Rattus norvegicus Ube2e2 (Ubiquitin-conjugating enzyme E2E 2) [A0A8I6A2G8]

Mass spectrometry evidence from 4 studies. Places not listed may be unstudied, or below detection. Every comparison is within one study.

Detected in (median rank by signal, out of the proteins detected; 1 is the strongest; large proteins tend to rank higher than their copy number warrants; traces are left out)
• heart primordium: no. 1200 of 7200 (1 study)
• INS-1E cells: no. 1600 of 10000 (1 study)
• primitive heart tube: no. 1800 of 7100 (1 study)
• spinal cord: no. 2600 of 6700 (2 studies, 1800 to 3400)

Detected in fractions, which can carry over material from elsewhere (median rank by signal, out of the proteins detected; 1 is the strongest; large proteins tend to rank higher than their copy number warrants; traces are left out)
• INS-1E cells, cytoplasm: no. 740 of 6800 (1 study)

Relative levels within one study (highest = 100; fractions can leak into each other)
• fractions of INS-1E cells: cytoplasm 100, whole 28, nucleus 4, membranes 3

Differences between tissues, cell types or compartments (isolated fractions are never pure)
• cytoplasm vs total lysate — Rattus norvegicus INS-1E cells — 2.6x higher (n=3)
• membrane fraction vs total lysate — Rattus norvegicus INS-1E cells — 12x lower (n=3)
• nucleus vs total lysate — Rattus norvegicus INS-1E cells — 7.3x lower (n=3)